MYO5A, Myosin VA, Macaca fascicularis

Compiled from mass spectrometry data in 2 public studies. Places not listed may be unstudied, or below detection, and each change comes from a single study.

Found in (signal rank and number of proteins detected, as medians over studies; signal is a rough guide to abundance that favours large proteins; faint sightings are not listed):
- cerebral cortex: rank 150 of 5300 (1 study)
- spinal cord: rank 340 of 5200 (1 study)

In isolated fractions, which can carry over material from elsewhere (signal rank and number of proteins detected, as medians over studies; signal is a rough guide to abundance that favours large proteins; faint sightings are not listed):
- cerebral cortex, synaptosomes: rank 850 of 7900 (1 study)